## Mmel1, Membrane metallo-endopeptidase-like 1 in Mus musculus [Q9JLI3]

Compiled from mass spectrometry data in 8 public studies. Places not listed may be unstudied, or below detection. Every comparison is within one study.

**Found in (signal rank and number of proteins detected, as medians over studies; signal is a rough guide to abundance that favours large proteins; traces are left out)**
sperm [#500 of 4200 (3 studies, 470 to 1100)]
round spermatids [#3300 of 5200 (1 study)]
IMG microglial cells [#4400 of 7300 (1 study)]
testis [#5600 of 8400 (1 study)]

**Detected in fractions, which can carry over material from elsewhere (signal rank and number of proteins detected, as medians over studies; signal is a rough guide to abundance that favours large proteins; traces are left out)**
kidney, extracted fraction [#77 of 2300 (1 study)]

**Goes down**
Tmem232 knockout vs wild type — sperm from the cauda epididymis of 8-week-old male mice — 4.6x (n=3)